**Ighv1-19 Immunoglobulin heavy variable V1-19 in Mus musculus**

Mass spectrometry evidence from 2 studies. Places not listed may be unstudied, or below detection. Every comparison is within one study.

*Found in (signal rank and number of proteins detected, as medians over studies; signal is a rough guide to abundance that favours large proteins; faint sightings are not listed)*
afferent mesenteric lymph; #200 of 330 (1 study)
efferent mesenteric lymph; #230 of 350 (1 study)

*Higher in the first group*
12 days after Trypanosoma brucei brucei infection vs before infection, in haptoglobin-knockout mice, in blood plasma of haptoglobin-knockout mice: quantified only in Hp-/-, infected (n=3)